Proteins captured by the fluorosulfate macrocycle probe P2:9 from human HEK293 cell lysate, compared with a no-probe control

P2:9 is a small macrocyclic peptide made on solid phase that carries a weakly reactive fluorosulfate electrophile and an alkyne handle. HEK293 cell lysate was incubated with the probe or with DMSO alone. Labelled proteins were then clicked to biotin azide, captured on streptavidin beads and digested for label-free mass spectrometry, so proteins higher with the probe are candidate covalent targets.

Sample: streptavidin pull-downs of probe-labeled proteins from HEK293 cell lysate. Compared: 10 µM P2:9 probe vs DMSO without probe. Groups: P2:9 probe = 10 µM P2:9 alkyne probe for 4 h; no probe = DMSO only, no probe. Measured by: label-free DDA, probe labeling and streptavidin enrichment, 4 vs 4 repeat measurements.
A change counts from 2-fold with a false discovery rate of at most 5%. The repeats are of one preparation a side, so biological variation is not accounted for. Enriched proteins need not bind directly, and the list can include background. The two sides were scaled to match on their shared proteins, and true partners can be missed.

Of 966 proteins tested, 50 were enriched.

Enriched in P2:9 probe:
* PREP (Prolyl endopeptidase) [P48147]	32-fold, 4/4 agree
* PREPL (Prolyl endopeptidase-like) [Q4J6C6]	25-fold, 4/4 agree
* ANXA11 (Annexin A11) [P50995]	22-fold, 4/4 agree
* ATP5MK (ATP synthase F(0) complex subunit k, mitochondrial) [Q96IX5]	15-fold, 2/2 agree
* SLC16A1 (Monocarboxylate transporter 1) [P53985]	12-fold, 4/4 agree
* PITRM1 (Presequence protease, mitochondrial) [Q5JRX3]	12-fold, 4/4 agree
* MTCH2 (Mitochondrial carrier homolog 2) [Q9Y6C9]	12-fold, 4/4 agree
* NPEPPS (Puromycin-sensitive aminopeptidase) [P55786]	9.7-fold, 4/4 agree
* GNAI3/GNAI1/GNAI2 (Guanine nucleotide-binding protein G(i) subunit alpha-3) [P08754]	9-fold, 4/4 agree
* SLC3A2 (Amino acid transporter heavy chain SLC3A2) [P08195]	8.5-fold, 4/4 agree
* VDAC2 (Non-selective voltage-gated ion channel VDAC2) [P45880]	7.6-fold, 4/4 agree
* CPNE3 (Copine-3) [O75131]	7.3-fold, 4/4 agree
* SNAP23 (Synaptosomal-associated protein 23) [O00161]	7.1-fold, 4/4 agree
* ATP1A1/ATP1A3 (Sodium/potassium-transporting ATPase subunit alpha-1) [P05023]	6-fold, 4/4 agree
* BSG (Basigin) [P35613]	5.2-fold, 4/4 agree
* PSMD13 (26S proteasome non-ATPase regulatory subunit 13) [Q9UNM6]	4.6-fold, 4/4 agree
* RAP1B/RAP1A (Ras-related protein Rap-1b) [P61224]	4.5-fold, 4/4 agree
* ESYT1 (Extended synaptotagmin-1) [Q9BSJ8]	3.8-fold, 4/4 agree
* ZMPSTE24 (CAAX prenyl protease 1 homolog) [O75844]	3.7-fold, 4/4 agree
* PLIN3 (Perilipin-3) [O60664]	3.5-fold, 4/4 agree
* UQCRC2 (Cytochrome b-c1 complex subunit 2, mitochondrial) [P22695]	3.5-fold, 4/4 agree
* RARS1 (Arginine--tRNA ligase, cytoplasmic) [P54136]	3.3-fold, 4/4 agree
* TMX1 (Thioredoxin-related transmembrane protein 1) [Q9H3N1]	3.2-fold, 4/4 agree
* IMMT (MICOS complex subunit MIC60) [Q16891]	3-fold, 4/4 agree
* SDHB (Succinate dehydrogenase [ubiquinone] iron-sulfur subunit, mitochondrial) [P21912]	3-fold, 4/4 agree
* PDCD6IP (Programmed cell death 6-interacting protein) [Q8WUM4]	2.7-fold, 4/4 agree
* HADHA (Trifunctional enzyme subunit alpha, mitochondrial) [P40939]	2.6-fold, 4/4 agree
* ADSS2 (Adenylosuccinate synthetase isozyme 2) [P30520]	2.6-fold, 4/4 agree
* VDAC3 (Non-selective voltage-gated ion channel VDAC3) [Q9Y277]	2.5-fold, 4/4 agree
* RTN4 (Reticulon-4) [Q9NQC3]	2.5-fold, 4/4 agree
* COPS4 (COP9 signalosome complex subunit 4) [Q9BT78]	2.4-fold, 4/4 agree
* RPL11 (Large ribosomal subunit protein uL5) [P62913]	2.4-fold, 4/4 agree
* SRPRB (Signal recognition particle receptor subunit beta) [Q9Y5M8]	2.3-fold, 4/4 agree
* ANXA6 (Annexin A6) [P08133]	2.3-fold, 4/4 agree
* LTA4H (Leukotriene A-4 hydrolase) [P09960]	2.3-fold, 4/4 agree
* EEF1G (Elongation factor 1-gamma) [P26641]	2.3-fold, 4/4 agree
* RPS5 (Small ribosomal subunit protein uS7) [P46782]	2.2-fold, 4/4 agree
* FLNB (Filamin-B) [O75369]	2.2-fold, 4/4 agree
* ACTN1 (Alpha-actinin-1) [P12814]	2.2-fold, 4/4 agree
* RPS25 (Small ribosomal subunit protein eS25) [P62851]	2.2-fold, 4/4 agree
* YWHAE (14-3-3 protein epsilon) [P62258]	2.2-fold, 4/4 agree
* SLC25A5 (ADP/ATP translocase 2) [P05141]	2.2-fold, 4/4 agree
* AP2S1 (AP-2 complex subunit sigma) [P53680]	2.1-fold, 4/4 agree
* IMPDH2 (Inosine-5'-monophosphate dehydrogenase 2) [P12268]	2.1-fold, 4/4 agree
* SLC25A3 (Solute carrier family 25 member 3) [Q00325]	2.1-fold, 4/4 agree
* ATP6V0A1 (V-type proton ATPase 116 kDa subunit a 1) [Q93050]	2.1-fold, 4/4 agree
* PFAS (Phosphoribosylformylglycinamidine synthase) [O15067]	2-fold, 4/4 agree
* LRPPRC (Leucine-rich PPR motif-containing protein, mitochondrial) [P42704]	2-fold, 4/4 agree
* CAPRIN1 (Caprin-1) [Q14444]	2-fold, 4/4 agree

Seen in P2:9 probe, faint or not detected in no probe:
* SCAMP3 (Secretory carrier-associated membrane protein 3) [O14828]	4/4 replicates

The strongest enrichment is of prolyl endopeptidase PREP and its relative PREPL, serine hydrolases with a nucleophilic active-site serine. Other peptidases (PITRM1, NPEPPS) and several membrane transporters and mitochondrial membrane proteins are also enriched. No competition experiment was run for this probe, so some enriched proteins may be labelled non-specifically rather than bound selectively.